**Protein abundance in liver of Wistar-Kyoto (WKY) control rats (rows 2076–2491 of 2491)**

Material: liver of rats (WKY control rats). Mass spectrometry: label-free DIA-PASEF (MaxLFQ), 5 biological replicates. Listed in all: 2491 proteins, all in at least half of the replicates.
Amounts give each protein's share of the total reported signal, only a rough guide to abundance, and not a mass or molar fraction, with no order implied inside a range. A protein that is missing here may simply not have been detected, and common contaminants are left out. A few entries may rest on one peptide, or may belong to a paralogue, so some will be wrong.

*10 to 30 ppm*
gene	protein name
Aak1	AP2-associated protein kinase 1
Abhd1	Protein ABHD1
Abhd12	Lysophosphatidylserine lipase ABHD12
Abhd6	Monoacylglycerol lipase ABHD6
Acyp2	Acylphosphatase-2
Adprh	ADP-ribosylhydrolase ARH1
Adprm	Manganese-dependent ADP-ribose/CDP-alcohol diphosphatase
Akap12	A-kinase anchor protein 12
Akap13	A-kinase anchor protein 13
Akap5	A-kinase anchor protein 5
Aldh1a3	Retinaldehyde dehydrogenase 3
Ankh	Mineralization regulator ANKH
Arhgap35	Rho GTPase-activating protein 35
Arl6ip4	ADP-ribosylation factor-like protein 6-interacting protein 4
Ascc3	Activating signal cointegrator 1 complex subunit 3
Atf2	Cyclic AMP-dependent transcription factor ATF-2
Atg4b	Cysteine protease ATG4B
Atg7	Ubiquitin-like modifier-activating enzyme ATG7
Atp6v0c	V-type proton ATPase 16 kDa proteolipid subunit c
Bcr	Breakpoint cluster region protein
Bet1l	BET1-like protein
Brcc3	Lys-63-specific deubiquitinase BRCC36
Cadm1	Cell adhesion molecule 1
Capn1	Calpain-1 catalytic subunit
Cask	Peripheral plasma membrane protein CASK
Casp3	Caspase-3
Ccdc32	Coiled-coil domain-containing protein 32
Ccdc50	Coiled-coil domain-containing protein 50
Ccdc51	Mitochondrial potassium channel
Ccdc86	Coiled-coil domain-containing protein 86
Ccdc91	Coiled-coil domain-containing protein 91
Ccdc93	Coiled-coil domain-containing protein 93
Cd44	CD44 antigen
Cd99l2	CD99 antigen-like protein 2
Cdc37l1	Hsp90 co-chaperone Cdc37-like 1
Cdc42bpb	Serine/threonine-protein kinase MRCK beta
Cdc42ep1	Cdc42 effector protein 1
Cdc42se1	CDC42 small effector protein 1
Cdk12	Cyclin-dependent kinase 12
Cdkn2aip	CDKN2A-interacting protein
Cebpb	CCAAT/enhancer-binding protein beta
Cebpg	CCAAT/enhancer-binding protein gamma
Celf1	CUGBP Elav-like family member 1
Cfd	Complement factor D
Chkb	Choline/ethanolamine kinase
Chm	Rab proteins geranylgeranyltransferase component A 1
Chtop	Chromatin target of PRMT1 protein
Ciao3	Cytosolic iron-sulfur assembly component 3
Clcn4	H(+)/Cl(-) exchange transporter 4
Commd5	COMM domain-containing protein 5
Coq7	NADPH-dependent 3-demethoxyubiquinone 3-hydroxylase, mitochondrial
Coq8b	Atypical kinase COQ8B, mitochondrial
Cpsf7	Cleavage and polyadenylation specificity factor subunit 7
Crcp	DNA-directed RNA polymerase III subunit RPC9
Creb1	Cyclic AMP-responsive element-binding protein 1
Creld1	Protein disulfide isomerase Creld1
Crtc2	CREB-regulated transcription coactivator 2
Ctss	Cathepsin S
Cul3	Cullin-3
Cyb5r1	NADH-cytochrome b5 reductase 1
Cyp17a1	Steroid 17-alpha-hydroxylase/17,20 lyase
Cyp20a1	Cytochrome P450 20A1
Cyp4a10	Cytochrome P450 4A10
Cyp4f6	Cytochrome P450 4F6
Cyp7b1	25-hydroxycholesterol 7-alpha-hydroxylase
Dcaf11	DDB1- and CUL4-associated factor 11
Dcn	Decorin
Ddx39a	ATP-dependent RNA helicase DDX39A
Dgkq	Diacylglycerol kinase theta
Dhps	Deoxyhypusine synthase
Dhx30	ATP-dependent RNA helicase DHX30
Dnajb6	DnaJ homolog subfamily B member 6
Dnajc2	DnaJ homolog subfamily C member 2
Dus3l	tRNA-dihydrouridine(47) synthase [NAD(P)(+)]-like
Dync1li2	Cytoplasmic dynein 1 light intermediate chain 2
Ebag9	Receptor-binding cancer antigen expressed on SiSo cells
Edc4	Enhancer of mRNA-decapping protein 4
Ehd2	EH domain-containing protein 2
Ei24	Etoposide-induced protein 2.4 homolog
Eif2b1	Translation initiation factor eIF2B subunit alpha
Eif2b3	Translation initiation factor eIF2B subunit gamma
Ensa	Alpha-endosulfine
Epb41l1	Band 4.1-like protein 1
Epn3	Epsin-3
Erbb3	Receptor tyrosine-protein kinase erbB-3
Erc1	ELKS/Rab6-interacting/CAST family member 1
Exoc2	Exocyst complex component 2
Exoc4	Exocyst complex component 4
Exoc5	Exocyst complex component 5
Exoc6	Exocyst complex component 6
Exoc8	Exocyst complex component 8
F8a1	40-kDa huntingtin-associated protein
Fabp2	Fatty acid-binding protein, intestinal
Fabp3	Fatty acid-binding protein, heart
Fam234a	Protein FAM234A
Fam3c	Protein FAM3C
Fas	Tumor necrosis factor receptor superfamily member 6
Fbxo3	F-box only protein 3
Fkbp9	Peptidyl-prolyl cis-trans isomerase FKBP9
Fmc1	Protein FMC1 homolog
Fundc1	FUN14 domain-containing protein 1
Fxr1	RNA-binding protein FXR1
Fyb1	FYN-binding protein 1
Gaa	Lysosomal alpha-glucosidase
Galns	N-acetylgalactosamine-6-sulfatase
Gar1	H/ACA ribonucleoprotein complex subunit 1
Gcc2	GRIP and coiled-coil domain-containing protein 2
Gfpt2	Glutamine--fructose-6-phosphate aminotransferase [isomerizing] 2
Ghitm	Growth hormone-inducible transmembrane protein
Git1	ARF GTPase-activating protein GIT1
Glmp	Glycosylated lysosomal membrane protein
Glrx2	Glutaredoxin-2, mitochondrial
Gmpr	GMP reductase 1
Gnaq	Guanine nucleotide-binding protein G(q) subunit alpha
Gng5	Guanine nucleotide-binding protein G(I)/G(S)/G(O) subunit gamma-5
Gnl3	Guanine nucleotide-binding protein-like 3
Golga5	Golgin subfamily A member 5
Golph3	Golgi phosphoprotein 3
Gosr1	Golgi SNAP receptor complex member 1
Gpld1	Phosphatidylinositol-glycan-specific phospholipase D
Gripap1	GRIP1-associated protein 1
Grk5	G protein-coupled receptor kinase 5
Grwd1	Glutamate-rich WD repeat-containing protein 1
Gtf2i	General transcription factor II-I
Gypc	Glycophorin-C
Hamp	Hepcidin
Hax1	HCLS1-associated protein X-1
Hdgfl3	Hepatoma-derived growth factor-related protein 3
Hdhd2	Haloacid dehalogenase-like hydrolase domain-containing protein 2
Higd1a	HIG1 domain family member 1A, mitochondrial
Hmga1	High mobility group protein HMG-I/HMG-Y
Hpn	Serine protease hepsin
Hspa14	Heat shock 70 kDa protein 14
Hspa1l	Heat shock 70 kDa protein 1-like
Htt	Huntingtin
Ier3ip1	Immediate early response 3-interacting protein 1
Ifi30	Gamma-interferon-inducible lysosomal thiol reductase
Igfbp4	Insulin-like growth factor-binding protein 4
Ik	Protein Red
Ikbkg	NF-kappa-B essential modulator
Ilf3	Interleukin enhancer-binding factor 3
Insig2	Insulin-induced gene 2 protein
Iqsec1	IQ motif and SEC7 domain-containing protein 1
Irs1	Insulin receptor substrate 1
Itsn1	Intersectin-1
Iws1	Protein IWS1 homolog
Jagn1	Protein jagunal homolog 1
Jpt1	Jupiter microtubule associated homolog 1
Klkb1	Plasma kallikrein
Kpna1	Importin subunit alpha-5
Krt19	Keratin, type I cytoskeletal 19
Krtcap2	Dolichyl-diphosphooligosaccharide--protein glycosyltransferase subunit KCP2
Ldlr	Low-density lipoprotein receptor
Lgals2	Galectin-2
Lias	Lipoyl synthase, mitochondrial
Lifr	Leukemia inhibitory factor receptor
Limd2	LIM domain-containing protein 2
Lipc	Hepatic triacylglycerol lipase
Lpcat3	Lysophospholipid acyltransferase 5
Lrrc41	Leucine-rich repeat-containing protein 41
Lrrc8d	Volume-regulated anion channel subunit LRRC8D
Lyrm7	Complex III assembly factor LYRM7
Lyz1	Lysozyme C-1
Maged1	Melanoma-associated antigen D1
Mapkap1	Target of rapamycin complex 2 subunit MAPKAP1
Mapre3	Microtubule-associated protein RP/EB family member 3
Mapt	Microtubule-associated protein tau
Mblac1	Metallo-beta-lactamase domain-containing protein 1
Mcpt1	Mast cell protease 1
Mgat1	Alpha-1,3-mannosyl-glycoprotein 2-beta-N-acetylglucosaminyltransferase
Micu1	Calcium uptake protein 1, mitochondrial
Mindy1	Ubiquitin carboxyl-terminal hydrolase MINDY-1
Mink1	Misshapen-like kinase 1
Minpp1	Multiple inositol polyphosphate phosphatase 1
Mlxipl	Carbohydrate-responsive element-binding protein
Mpi	Mannose-6-phosphate isomerase
Mrpl23	Large ribosomal subunit protein uL23m
Mrpl24	Large ribosomal subunit protein uL24m
Mrpl9	Large ribosomal subunit protein bL9m
Mrps10	Small ribosomal subunit protein uS10m
Msmo1	Methylsterol monooxygenase 1
Mt-nd1	NADH-ubiquinone oxidoreductase chain 1
Mvd	Diphosphomevalonate decarboxylase
Mx1	Interferon-induced GTP-binding protein Mx1
Myh6	Myosin-6
Myl3	Myosin light chain 3
Myo9b	Unconventional myosin-IXb
Naa35	N-alpha-acetyltransferase 35, NatC auxiliary subunit
Nagk	N-acetyl-D-glucosamine kinase
Nbn	Nibrin
Nckap1	Nck-associated protein 1
Ndufaf6	NADH dehydrogenase (ubiquinone) complex I, assembly factor 6
Ndufaf7	Protein arginine methyltransferase NDUFAF7, mitochondrial
Nenf	Neudesin
Neo1	Neogenin
Nisch	Nischarin
Nono	Non-POU domain-containing octamer-binding protein
Nrbf2	Nuclear receptor-binding factor 2
Nt5c3b	7-methylguanosine phosphate-specific 5'-nucleotidase
Nucks1	Nuclear ubiquitous casein and cyclin-dependent kinase substrate 1
Nup153	Nuclear pore complex protein Nup153
Nup155	Nuclear pore complex protein Nup155
Nup35	Nucleoporin NUP35
Nup50	Nuclear pore complex protein Nup50
Ogfr	Opioid growth factor receptor
P08932	T-kininogen 2
P20762	Ig gamma-2C chain C region
P2rx4	P2X purinoceptor 4
P83121	Urinary protein 3
Pag1	Phosphoprotein associated with glycosphingolipid-enriched microdomains 1
Pagr1	PAXIP1-associated glutamate-rich protein 1
Paip2	Polyadenylate-binding protein-interacting protein 2
Pak1	Serine/threonine-protein kinase PAK 1
Palm	Paralemmin-1
Pdcd2	Programmed cell death protein 2
Pdcd4	Programmed cell death protein 4
Pdrg1	p53 and DNA damage-regulated protein 1
Pds5a	Sister chromatid cohesion protein PDS5 homolog A
Pds5b	Sister chromatid cohesion protein PDS5 homolog B
Pelo	Protein pelota homolog
Pemt	Phosphatidylethanolamine N-methyltransferase
Pex12	Peroxisome assembly protein 12
Pgcka1	PDCD10 and GCKIII kinases-associated protein 1
Pi4ka	Phosphatidylinositol 4-kinase alpha
Pla2g15	Lysosomal phospholipase A and acyltransferase
Plcg1	1-phosphatidylinositol 4,5-bisphosphate phosphodiesterase gamma-1
Plgrkt	Plasminogen receptor (KT)
Plrg1	Pleiotropic regulator 1
Poglut1	Protein O-glucosyltransferase 1
Polr2m	DNA-directed RNA polymerase II subunit GRINL1A
Ppip5k1	Inositol hexakisphosphate and diphosphoinositol-pentakisphosphate kinase 1
Ppp1cb	Serine/threonine-protein phosphatase PP1-beta catalytic subunit
Ppp1r10	Serine/threonine-protein phosphatase 1 regulatory subunit 10
Ppp1r14b	Protein phosphatase 1 regulatory subunit 14B
Ppp1r3b	Protein phosphatase 1 regulatory subunit 3B
Pqbp1	Polyglutamine-binding protein 1
Prps2	Ribose-phosphate pyrophosphokinase 2
Ptgfrn	Prostaglandin F2 receptor negative regulator
Ptk2	Focal adhesion kinase 1
Purb	Transcriptional regulator protein Pur-beta
Pxmp4	Peroxisomal membrane protein 4
Pygb	Glycogen phosphorylase, brain form
Q5M951	UPF0688 protein C1orf174 homolog
Q5RJT0	Ashwin
Q6AY72	UPF0449 protein C19orf25 homolog
Q6LED0	Histone H3.1
Rab11a	Ras-related protein Rab-11A
Rab3gap1	Rab3 GTPase-activating protein catalytic subunit
Rhd	Blood group Rh(D) polypeptide
Ric8a	Chaperone Ric-8A
Rnase4	Ribonuclease 4
Rnf123	E3 ubiquitin-protein ligase RNF123
Rnf135	E3 ubiquitin-protein ligase RNF135
Rnf39	RING finger protein 39
Rnps1	RNA-binding protein with serine-rich domain 1
Rock1	Rho-associated protein kinase 1
Rrs1	Ribosome biogenesis regulatory protein homolog
RT1-Aw2	Class I histocompatibility antigen, Non-RT1.A alpha-1 chain
Sart1	U4/U6.U5 tri-snRNP-associated protein 1
Scaf8	SR-related and CTD-associated factor 8
Scamp1	Secretory carrier-associated membrane protein 1
Sdhaf3	Succinate dehydrogenase assembly factor 3, mitochondrial
Selenos	Selenoprotein S
Sf3a2	Splicing factor 3A subunit 2
Sgk2	Serine/threonine-protein kinase Sgk2
Sh2d4a	SH2 domain-containing protein 4A
Shc1	SHC-transforming protein 1
Sigmar1	Sigma non-opioid intracellular receptor 1
Sil1	Nucleotide exchange factor SIL1
Skap2	Src kinase-associated phosphoprotein 2
Slc22a4	Solute carrier family 22 member 4
Slc25a25	Mitochondrial adenyl nucleotide antiporter SLC25A25
Slc25a51	Mitochondrial nicotinamide adenine dinucleotide transporter SLC25A51
Slc34a2	Sodium-dependent phosphate transport protein 2B
Slc3a2	Amino acid transporter heavy chain SLC3A2
Slc9a1	Sodium/hydrogen exchanger 1
Slco2a1	Solute carrier organic anion transporter family member 2A1
Slk	STE20-like serine/threonine-protein kinase
Smad4	Mothers against decapentaplegic homolog 4
Smpd2	Sphingomyelin phosphodiesterase 2
Snx17	Sorting nexin-17
Snx27	Sorting nexin-27
Sorbs1	Sorbin and SH3 domain-containing protein 1
Sort1	Sortilin
Spns1	Protein spinster homolog 1
Spryd7	SPRY domain-containing protein 7
Strn3	Striatin-3
Stx2	Syntaxin-2
Stx5	Syntaxin-5
Sugct	Succinyl-CoA:glutarate CoA-transferase
Sult1c2	Sulfotransferase 1C2
Sult2a2	Sulfotransferase 2A2
Syf2	Pre-mRNA-splicing factor SYF2
Syngr2	Synaptogyrin-2
Tap1	Antigen peptide transporter 1
Thtpa	Thiamine-triphosphatase
Timm10b	Mitochondrial import inner membrane translocase subunit Tim10 B
Tm9sf4	Transmembrane 9 superfamily member 4
Tmem106b	Transmembrane protein 106B
Tmem11	Transmembrane protein 11, mitochondrial
Tmem135	Transmembrane protein 135
Tmem14c	Transmembrane protein 14C
Tmem214	Transmembrane protein 214
Tmem38b	Trimeric intracellular cation channel type B
Tmem41b	Transmembrane protein 41B
Tppp3	Tubulin polymerization-promoting protein family member 3
Tprg1l	Tumor protein p63-regulated gene 1-like protein
Trafd1	TRAF-type zinc finger domain-containing protein 1
Trappc3	Trafficking protein particle complex subunit 3
Trim26	Tripartite motif-containing protein 26
Trmt11	tRNA (guanine(10)-N(2))-methyltransferase TRMT11
Ttc19	Tetratricopeptide repeat protein 19, mitochondrial
Ttc39b	Tetratricopeptide repeat protein 39B
Tubg1	Tubulin gamma-1 chain
Uba3	NEDD8-activating enzyme E1 catalytic subunit
Ube2b	Ubiquitin-conjugating enzyme E2 B
Ube2f	NEDD8-conjugating enzyme UBE2F
Ube2z	Ubiquitin-conjugating enzyme E2 Z
Ublcp1	Ubiquitin-like domain-containing CTD phosphatase 1
Ubtf	Nucleolar transcription factor 1
Ugt1a7	UDP-glucuronosyltransferase 1A7
Unc45a	Protein unc-45 homolog A
Usp16	Ubiquitin carboxyl-terminal hydrolase 16
Vamp7	Vesicle-associated membrane protein 7
Wdr44	WD repeat-containing protein 44
Wdr7	WD repeat-containing protein 7
Wfdc2	WAP four-disulfide core domain protein 2
Xpnpep2	Xaa-Pro aminopeptidase 2
Yes1	Tyrosine-protein kinase Yes
Ylpm1	YLP motif-containing protein 1
Yod1	Ubiquitin thioesterase OTU1
Zc3h14	Zinc finger CCCH domain-containing protein 14
Zfand6	AN1-type zinc finger protein 6
Zfp36l1	mRNA decay activator protein ZFP36L1
Zfp37	Zinc finger protein 37
Znf830	Zinc finger protein 830
Zng1	Zinc-regulated GTPase metalloprotein activator 1
Zwint	Outer kinetochore KNL1 complex subunit ZWINT

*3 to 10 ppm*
gene name	protein name
Aars2	Alanine--tRNA ligase, mitochondrial
Abcb6	ATP-binding cassette sub-family B member 6
Abcd1	ATP-binding cassette sub-family D member 1
Adissp	Adipose-secreted signaling protein
Akt1	RAC-alpha serine/threonine-protein kinase
Ankle2	Ankyrin repeat and LEM domain-containing protein 2
Ap3m2	AP-3 complex subunit mu-2
Atp2b4	Plasma membrane calcium-transporting ATPase 4
C1qc	Complement C1q subcomponent subunit C
Ca8	Carbonic anhydrase-related protein
Chac2	Putative glutathione-specific gamma-glutamylcyclotransferase 2
Cpn1	Carboxypeptidase N catalytic chain
Cryab	Alpha-crystallin B chain
CYP2J4	Cytochrome P450 2J4
Ddi1	Protein DDI1 homolog 1
Dio1	Type I iodothyronine deiodinase
Dnajc12	DnaJ homolog subfamily C member 12
Fgd4	FYVE, RhoGEF and PH domain-containing protein 4
Fxyd2	Sodium/potassium-transporting ATPase subunit gamma
Gpm6a	Neuronal membrane glycoprotein M6-a
Gprc5c	G-protein coupled receptor family C group 5 member C
Gtf2f1	General transcription factor IIF subunit 1
ifitm3	Interferon-induced transmembrane protein 3
Ilf2	Interleukin enhancer-binding factor 2
Kdelr2	ER lumen protein-retaining receptor 2
Ldah	Lipid droplet-associated hydrolase
Ldhb	L-lactate dehydrogenase B chain
Luzp1	Leucine zipper protein 1
Map1b	Microtubule-associated protein 1B
Mbp	Myelin basic protein
Mgat2	Alpha-1,6-mannosyl-glycoprotein 2-beta-N-acetylglucosaminyltransferase
Mrpl3	Large ribosomal subunit protein uL3m
Mrpl30	Large ribosomal subunit protein uL30m
Mrps7	Small ribosomal subunit protein uS7m
Mt-co3	Cytochrome c oxidase subunit 3
Mtfr1	Mitochondrial fission regulator 1
Mtrf1l	Peptide chain release factor 1-like, mitochondrial
Myadm	Myeloid-associated differentiation marker
Myd88	Myeloid differentiation primary response protein MyD88
Nceh1	Neutral cholesterol ester hydrolase 1
Nfkbia	NF-kappa-B inhibitor alpha
Ormdl3	ORM1-like protein 3
P80349	Fuctinin-3
Pdpk1	3-phosphoinositide-dependent protein kinase 1
Phf5a	PHD finger-like domain-containing protein 5A
Pigs	GPI-anchor transamidase component PIGS
Pik3cb	Phosphatidylinositol 4,5-bisphosphate 3-kinase catalytic subunit beta isoform
Ppig	Peptidyl-prolyl cis-trans isomerase G
Prkci	Protein kinase C iota type
Q5RKH3	Uncharacterized protein KIAA1143 homolog
Qrsl1	Glutamyl-tRNA(Gln) amidotransferase subunit A, mitochondrial
Rab3gap2	Rab3 GTPase-activating protein non-catalytic subunit
Rad50	DNA repair protein RAD50
Rexo2	Oligoribonuclease, mitochondrial
Rpap1	RNA polymerase II-associated protein 1
Rraga	Ras-related GTP-binding protein A
Saraf	Store-operated calcium entry-associated regulatory factor
Sbds	Ribosome maturation protein SBDS
Sdc1	Syndecan-1
Sgf29	SAGA-associated factor 29
Shtn1	Shootin-1
Slc12a7	Solute carrier family 12 member 7
Slc20a2	Sodium-dependent phosphate transporter 2
Slc6a9	Sodium- and chloride-dependent glycine transporter 1
Smim14	Small integral membrane protein 14
Snf8	Vacuolar-sorting protein SNF8
Strn	Striatin
Stxbp2	Syntaxin-binding protein 2
Synpo2	Synaptopodin-2
Trappc2b	Trafficking protein particle complex subunit 2B
Trmu	Mitochondrial tRNA-specific 2-thiouridylase 1
Tuba1b	Tubulin alpha-1B chain
Uba52	Ubiquitin-ribosomal protein eL40 fusion protein
Vmp1	Vacuole membrane protein 1
Wbp11	WW domain-binding protein 11
Zc3h18	Zinc finger CCCH domain-containing protein 18

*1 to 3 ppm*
gene name	protein name
Emcn	Endomucin
Rcbtb2	RCC1 and BTB domain-containing protein 2